Metanephrine

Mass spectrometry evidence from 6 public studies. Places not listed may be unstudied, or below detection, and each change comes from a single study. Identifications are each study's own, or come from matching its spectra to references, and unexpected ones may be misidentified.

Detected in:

blood plasma (Mus musculus): 1 study
blood serum (Mus musculus): 1 study
blood plasma (Rattus norvegicus): 1 study
adrenal gland (Rattus norvegicus): 1 study
feces (microbial community with Homo sapiens): 1 study

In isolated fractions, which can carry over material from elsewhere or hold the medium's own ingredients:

reactor water, culture medium (microbial community): 1 study